## Tc00.1047053506155.60, Aldehyde dehydrogenase, putative in Trypanosoma cruzi

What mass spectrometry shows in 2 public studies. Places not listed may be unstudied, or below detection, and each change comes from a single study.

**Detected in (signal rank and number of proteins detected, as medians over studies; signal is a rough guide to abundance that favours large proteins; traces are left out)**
* cultured cells  #1100 of 1900 (1 study)
* epimastigotes  #2600 of 7500 (1 study)
* trypomastigotes  #1900 of 3400 (1 study)
* amastigotes  #2500 of 4700 (1 study)